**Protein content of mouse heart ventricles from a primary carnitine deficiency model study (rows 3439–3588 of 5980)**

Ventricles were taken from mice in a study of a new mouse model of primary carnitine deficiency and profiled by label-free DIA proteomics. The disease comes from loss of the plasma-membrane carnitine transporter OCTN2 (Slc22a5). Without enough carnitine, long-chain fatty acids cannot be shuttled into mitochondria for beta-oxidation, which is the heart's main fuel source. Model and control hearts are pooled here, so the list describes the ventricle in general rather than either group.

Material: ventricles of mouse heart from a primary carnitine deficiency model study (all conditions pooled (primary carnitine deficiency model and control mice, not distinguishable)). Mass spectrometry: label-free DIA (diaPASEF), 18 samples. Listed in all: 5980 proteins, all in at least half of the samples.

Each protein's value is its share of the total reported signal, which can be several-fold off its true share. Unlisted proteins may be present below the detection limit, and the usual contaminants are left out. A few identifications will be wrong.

gene,name,abundance (ppm),found in
Nes,Nestin,18,18/18
Tubb4a,Tubulin beta-4A chain,18,18/18
Araf,Serine/threonine-protein kinase A-Raf,18,18/18
Tmem106b,Transmembrane protein 106B,18,18/18
Ighv1-81,Immunoglobulin heavy variable 1-81,18,18/18
Optn,Optineurin,18,18/18
Alkbh3,Alpha-ketoglutarate-dependent dioxygenase alkB homolog 3,18,18/18
Icam1,Intercellular adhesion molecule 1,18,18/18
Cdc123,Translation initiation factor eIF2 assembly protein,18,18/18
Ncoa5,Nuclear receptor coactivator 5,18,18/18
Lrrc9,Leucine-rich repeat-containing protein 9,18,18/18
Snx4,Sorting nexin-4,18,18/18
Sting1,Stimulator of interferon genes protein,18,18/18
Commd5,COMM domain-containing protein 5,18,18/18
Mrm2,"rRNA methyltransferase 2, mitochondrial",18,18/18
Igkv12-46,Immunoglobulin kappa variable 12-46,18,18/18
Irs1,Insulin receptor substrate 1,18,18/18
Scamp3,Secretory carrier-associated membrane protein 3,18,18/18
Naaa,N-acylethanolamine-hydrolyzing acid amidase,18,18/18
Aasdhppt,L-aminoadipate-semialdehyde dehydrogenase-phosphopantetheinyl transferase,18,18/18
Lsm14a,Protein LSM14 homolog A,18,18/18
Akt1s1,Proline-rich AKT1 substrate 1,18,18/18
TCAIM,"T-cell activation inhibitor, mitochondrial",18,18/18
Tpmt,Thiopurine S-methyltransferase,18,18/18
Bsdc1,BSD domain-containing protein 1,18,18/18
Arih2,E3 ubiquitin-protein ligase ARIH2,18,18/18
Wdfy1,WD repeat and FYVE domain-containing protein 1,18,16/18
Gipc1,PDZ domain-containing protein GIPC1,18,18/18
Angptl2,Angiopoietin-related protein 2,18,18/18
Commd1,COMM domain-containing protein 1,18,18/18
Sbf2,Myotubularin-related protein 13,18,18/18
Nfix,Nuclear factor 1 X-type,18,18/18
Eef1akmt1,EEF1A lysine methyltransferase 1,18,18/18
Efemp1,EGF-containing fibulin-like extracellular matrix protein 1,18,18/18
Rcc1l,RCC1-like G exchanging factor-like protein,18,18/18
Gamt,Guanidinoacetate N-methyltransferase,18,18/18
Pdcl3,Phosducin-like protein 3,18,18/18
Trappc11,Trafficking protein particle complex subunit 11,18,18/18
Nup155,Nuclear pore complex protein Nup155,18,18/18
Vps37b,Vacuolar protein sorting-associated protein 37B,18,18/18
Tbc1d9b,TBC1 domain family member 9B,18,18/18
Nup98,Nuclear pore complex protein Nup98-Nup96,18,18/18
Fdps,Farnesyl pyrophosphate synthase,18,18/18
Acsm5,"Acyl-coenzyme A synthetase ACSM5, mitochondrial",18,18/18
Tmem30a,Cell cycle control protein 50A,18,18/18
Fn3krp,Ketosamine-3-kinase,18,18/18
Ergic3,Endoplasmic reticulum-Golgi intermediate compartment protein 3,18,18/18
Elmod2,ELMO domain-containing protein 2,18,18/18
Gpt2,Alanine aminotransferase 2,17,18/18
Zfpl1,Zinc finger protein-like 1,17,18/18
Abi1,Abl interactor 1,17,18/18
Tcea1,Transcription elongation factor A protein 1,17,18/18
Shank3,SH3 and multiple ankyrin repeat domains protein 3,17,18/18
Pex39,Peroxisomal biogenesis factor 39,17,18/18
Hmgcs2,"Hydroxymethylglutaryl-CoA synthase, mitochondrial",17,18/18
Pfas,Phosphoribosylformylglycinamidine synthase,17,18/18
Armc6,Armadillo repeat-containing protein 6,17,18/18
Rnaset2a/Rnaset2b,Ribonuclease T2-A,17,18/18
Fam3c,Protein FAM3C,17,18/18
Cpsf6,Cleavage and polyadenylation specificity factor subunit 6,17,18/18
Raph1,Ras association (RalGDS/AF-6) and pleckstrin homology domains 1,17,18/18
Uqcc4,Ubiquinol-cytochrome c reductase complex assembly factor 4,17,18/18
Birc6,Dual E2 ubiquitin-conjugating enzyme/E3 ubiquitin-protein ligase BIRC6,17,18/18
Q8C3W1,Uncharacterized protein C1orf198 homolog,17,18/18
Myd88,Myeloid differentiation primary response protein MyD88,17,18/18
Wipi2,WD repeat domain phosphoinositide-interacting protein 2,17,18/18
Cdk9,Cyclin-dependent kinase 9,17,18/18
Tcerg1,Transcription elongation regulator 1,17,18/18
Cxadr,Coxsackievirus and adenovirus receptor homolog,17,18/18
Pde2a,"cGMP-dependent 3',5'-cyclic phosphodiesterase",17,18/18
Rps6ka5,Ribosomal protein S6 kinase alpha-5,17,18/18
Nt5c3b,7-methylguanosine phosphate-specific 5'-nucleotidase,17,18/18
Pnpla2,Patatin-like phospholipase domain-containing protein 2,17,18/18
Pusl1,tRNA pseudouridine synthase-like 1,17,18/18
Trp53i11,Tumor protein p53-inducible protein 11,17,18/18
Prpf40a,Pre-mRNA-processing factor 40 homolog A,17,18/18
Slc39a7,Zinc transporter SLC39A7,17,18/18
Scfd2,Sec1 family domain-containing protein 2,17,18/18
Comp,Cartilage oligomeric matrix protein,17,18/18
Myof,Myoferlin,17,18/18
Fam20b,Glycosaminoglycan xylosylkinase,17,18/18
Slc38a3,Sodium-coupled neutral amino acid transporter 3,17,18/18
Abtb2,Ankyrin repeat and BTB/POZ domain-containing protein 2,17,18/18
Itgb5,Integrin beta-5,17,18/18
Rragd,Ras-related GTP-binding protein D,17,18/18
Pex26,Peroxisome assembly protein 26,17,18/18
Txnrd3,Thioredoxin reductase 3,17,18/18
Skic8,Superkiller complex protein 8,17,18/18
Vps4b,Vacuolar protein sorting-associated protein 4B,17,18/18
Pcsk1n,ProSAAS,17,18/18
Ifi35,Interferon-induced 35 kDa protein homolog,17,18/18
Snrpb2,U2 small nuclear ribonucleoprotein B'',17,18/18
Serinc3,Serine incorporator 3,17,18/18
Pofut1,GDP-fucose protein O-fucosyltransferase 1,17,18/18
Lipa,Lysosomal acid lipase/cholesteryl ester hydrolase,17,18/18
Vps13a,Intermembrane lipid transfer protein VPS13A,17,18/18
Akr1c14,3-alpha-hydroxysteroid dehydrogenase type 1,17,18/18
Ankfy1,Rabankyrin-5,17,18/18
Brk1,Protein BRICK1,17,18/18
Ptdss1,Phosphatidylserine synthase 1,17,18/18
Arhgef6,Rho guanine nucleotide exchange factor 6,17,18/18
Fermt3,Fermitin family homolog 3,17,18/18
Tap1,Antigen peptide transporter 1,17,18/18
Atp9a,Probable phospholipid-transporting ATPase IIA,17,18/18
Qtrt1,Queuine tRNA-ribosyltransferase catalytic subunit 1,17,18/18
Tatdn1,Deoxyribonuclease TATDN1,17,18/18
Scrib,Protein scribble homolog,17,18/18
S100a9,Protein S100-A9,17,18/18
Slc6a2,Sodium-dependent noradrenaline transporter,17,18/18
Hsd11b1,11-beta-hydroxysteroid dehydrogenase 1,17,18/18
Slc3a2,Amino acid transporter heavy chain SLC3A2,17,18/18
Trappc9,Trafficking protein particle complex subunit 9,17,18/18
U2surp,U2 snRNP-associated SURP motif-containing protein,17,18/18
Dip2b,Disco-interacting protein 2 homolog B,17,18/18
Ddx42,ATP-dependent RNA helicase DDX42,17,18/18
Ripor1,Rho family-interacting cell polarization regulator 1,17,18/18
Urod,Uroporphyrinogen decarboxylase,17,18/18
Asl,Argininosuccinate lyase,17,18/18
Ralgapb,Ral GTPase-activating protein subunit beta,17,18/18
Epha4,Ephrin type-A receptor 4,17,18/18
Zbtb20,Zinc finger and BTB domain-containing protein 20,17,18/18
Smarce1,SWI/SNF-related matrix-associated actin-dependent regulator of chromatin subfamily E member 1,17,18/18
Gpc4,Glypican-4,17,18/18
Jpt1,Jupiter microtubule associated homolog 1,17,18/18
Them6,Protein THEM6,17,18/18
Vti1a,Vesicle transport through interaction with t-SNAREs homolog 1A,17,18/18
Aspscr1,Tether containing UBX domain for GLUT4,17,18/18
Rab4b,Ras-related protein Rab-4B,17,18/18
Dkk3,Dickkopf-related protein 3,17,16/18
Dennd4c,DENN domain-containing protein 4C,17,18/18
Mfsd3,Major facilitator superfamily domain-containing protein 3,17,18/18
Slfn5,Schlafen family member 5,17,18/18
Dmtn,Dematin,17,18/18
Pex16,Peroxisomal membrane protein PEX16,17,18/18
Tgfbrap1,Transforming growth factor-beta receptor-associated protein 1,17,18/18
Ube2o,(E3-independent) E2 ubiquitin-conjugating enzyme UBE2O,17,18/18
Abi3bp,ABI family member 3-binding protein,17,18/18
Kctd12b,Potassium channel tetramerisation domain-containing 12b,17,18/18
Vps37a,Vacuolar protein sorting-associated protein 37A,17,18/18
Btnl9,Butyrophilin-like protein 9,17,18/18
Sf3b5,Splicing factor 3B subunit 5,17,18/18
Ppie,Peptidyl-prolyl cis-trans isomerase E,17,18/18
Drap1,Dr1-associated corepressor,17,18/18
Enpep,Glutamyl aminopeptidase,17,18/18
Armc8,Armadillo repeat-containing protein 8,16,18/18
Parp3,Protein mono-ADP-ribosyltransferase PARP3,16,18/18
D17h6s53e,Uncharacterized protein C6orf47 homolog,16,18/18
Sltm,SAFB-like transcription modulator,16,18/18
Agt,Angiotensinogen,16,18/18
Tapt1,Transmembrane anterior posterior transformation protein 1,16,18/18